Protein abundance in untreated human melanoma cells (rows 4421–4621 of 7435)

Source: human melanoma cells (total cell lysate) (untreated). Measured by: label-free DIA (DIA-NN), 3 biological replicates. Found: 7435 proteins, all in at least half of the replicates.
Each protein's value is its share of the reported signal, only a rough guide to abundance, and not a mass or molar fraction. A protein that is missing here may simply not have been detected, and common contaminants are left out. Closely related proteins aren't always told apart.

| Gene | Share (ppm) |
| --- | --- |
| EIF4ENIF1 | 13 |
| TADA1 | 13 |
| NHLRC3 | 13 |
| SERPINE1 | 13 |
| MTX1 | 13 |
| THOC7 | 13 |
| ADPGK | 13 |
| CUL7 | 13 |
| VPS13D | 13 |
| MAP4K4 | 13 |
| CCDC117 | 13 |
| ADGRE5 | 13 |
| MICAL2/MICAL3 | 13 |
| YIPF3 | 13 |
| DCAF13 | 13 |
| GNAI1 | 13 |
| WDR81 | 13 |
| RAD51AP1 | 13 |
| FAM222B | 13 |
| PPM1H | 13 |
| KCTD10 | 13 |
| MAN1A2 | 13 |
| ITPR3 | 13 |
| MRPL46 | 13 |
| SCFD1 | 13 |
| ATAT1 | 13 |
| DYRK1A | 13 |
| CMSS1 | 13 |
| MAF1 | 13 |
| ATP7A | 13 |
| FNBP1 | 13 |
| NT5DC2 | 13 |
| PRPF38A | 13 |
| ITCH | 13 |
| CD276 | 13 |
| SNX7 | 13 |
| AP3S2 | 13 |
| RPS6KB2 | 13 |
| NNT | 13 |
| ZNF787 | 13 |
| WDR37 | 13 |
| ZNF316 | 13 |
| NOC2L | 13 |
| KEAP1 | 13 |
| S100A3 | 13 |
| TMEM9B | 13 |
| ATP13A1 | 13 |
| QSOX2 | 13 |
| CADPS | 13 |
| PPP1R37 | 13 |
| PLSCR3 | 13 |
| PPFIA1 | 13 |
| FXR2 | 13 |
| PALS1 | 13 |
| ARHGEF12 | 13 |
| YJU2 | 13 |
| CDCA7L | 13 |
| GORASP1 | 13 |
| NEK6 | 13 |
| ATG2A | 13 |
| MGAT2 | 13 |
| EPHB4 | 13 |
| SAMD1 | 12 |
| UBAC1 | 12 |
| NR2F2 | 12 |
| GNAQ | 12 |
| YIPF5 | 12 |
| ANKZF1 | 12 |
| NDFIP2 | 12 |
| CYFIP2 | 12 |
| RBM17 | 12 |
| COL4A1 | 12 |
| STIM1 | 12 |
| KCTD14 | 12 |
| NEFL | 12 |
| LPCAT1 | 12 |
| CRIM1 | 12 |
| FAP | 12 |
| HAX1 | 12 |
| CTH | 12 |
| NGLY1 | 12 |
| MRPL50 | 12 |
| ZNF346 | 12 |
| GPAA1 | 12 |
| SZRD1 | 12 |
| CREB1 | 12 |
| ATP1A2 | 12 |
| MSRB2 | 12 |
| ASPA | 12 |
| STEEP1 | 12 |
| FPGT | 12 |
| OSBPL10 | 12 |
| DALRD3 | 12 |
| ZFYVE1 | 12 |
| STAP2 | 12 |
| RAB9A | 12 |
| RBM28 | 12 |
| IRAK4 | 12 |
| GREB1 | 12 |
| NDUFV1 | 12 |
| HEATR3 | 12 |
| CDK16 | 12 |
| STRBP | 12 |
| WAC | 12 |
| TTC28 | 12 |
| PRKD2 | 12 |
| MED27 | 12 |
| SYNJ1 | 12 |
| FCRLA | 12 |
| TMED1 | 12 |
| HMOX1 | 12 |
| CWC15 | 12 |
| GABARAPL2 | 12 |
| KANK1 | 12 |
| CEP85 | 12 |
| URGCP | 12 |
| COQ8A | 12 |
| NOTCH1 | 12 |
| KMT2C | 12 |
| GPC4 | 12 |
| SMIM26 | 12 |
| PPP2R5A | 12 |
| TMT1A | 12 |
| HEATR6 | 12 |
| OPTN | 12 |
| ATRX | 12 |
| APOBEC3G | 12 |
| AKAP11 | 12 |
| FSD1 | 12 |
| LIF | 12 |
| TRMT61A | 12 |
| BUB1B | 12 |
| NACC2 | 12 |
| SYTL2 | 12 |
| GFOD2 | 12 |
| SLC35F6 | 12 |
| FAM168A | 12 |
| DHRS4L2/DHRS4 | 12 |
| TMEM161B | 12 |
| MOCS2 | 12 |
| ECD | 12 |
| ZMYM3 | 12 |
| ARMC10 | 12 |
| TBC1D24 | 12 |
| LAGE3 | 12 |
| CTTNBP2NL | 12 |
| TMEM51 | 12 |
| PUM3 | 12 |
| CHM | 12 |
| TK2 | 12 |
| DLGAP4 | 12 |
| STAMBPL1 | 12 |
| TBC1D16 | 12 |
| ACADSB | 12 |
| MICA | 12 |
| MRPS22 | 12 |
| PHF10 | 12 |
| IFIH1 | 12 |
| BCL9L | 12 |
| TNRC6A | 12 |
| HEMK2 | 12 |
| AFG2B | 12 |
| FLYWCH2 | 12 |
| MTMR6 | 12 |
| UNC119 | 12 |
| ZYG11B | 12 |
| FBXW5 | 12 |
| YIPF6 | 12 |
| CWC27 | 12 |
| NCOA3 | 12 |
| FCSK | 12 |
| DDAH2 | 12 |
| PRKAB1 | 12 |
| SYNPO2 | 12 |
| CDIPT | 12 |
| ATP2C1 | 12 |
| NOL11 | 12 |
| CUSTOS | 12 |
| TJAP1 | 12 |
| BCAP29 | 12 |
| ATP6V0A4 | 12 |
| FLCN | 12 |
| ELP4 | 12 |
| NFYB | 12 |
| SOAT1 | 12 |
| EDRF1 | 12 |
| ARHGEF10 | 12 |
| OSBPL3 | 12 |
| TSR2 | 12 |
| SETMAR | 12 |
| BAP1 | 12 |
| ZDHHC5 | 12 |
| RPS6KA4 | 12 |
| RALB | 12 |
| FRRS1 | 12 |
| UBE2C | 12 |
| ATAD3B/ATAD3A | 12 |
| HSPBAP1 | 12 |
| PTP4A2 | 12 |
| SPTLC2 | 12 |
| PIGU | 12 |